Title: Bos taurus ARID1A, AT-rich interaction domain 1A

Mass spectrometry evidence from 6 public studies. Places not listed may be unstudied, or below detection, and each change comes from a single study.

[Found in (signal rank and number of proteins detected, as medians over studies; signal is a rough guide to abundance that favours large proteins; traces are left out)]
- MDBK cells — no. 860 of 3100 (1 study)
- peripheral blood lymphocytes — no. 670 of 1900 (1 study)
- MDBK cells (Bos taurus with Caprine alphaherpesvirus 1) — no. 880 of 3100 (1 study)
- testis — no. 2200 of 4400 (1 study)
- anterior pituitary — no. 2600 of 3800 (1 study)
- arcuate nucleus — no. 3000 of 4300 (1 study)
- myoblasts — no. 3200 of 4800 (1 study)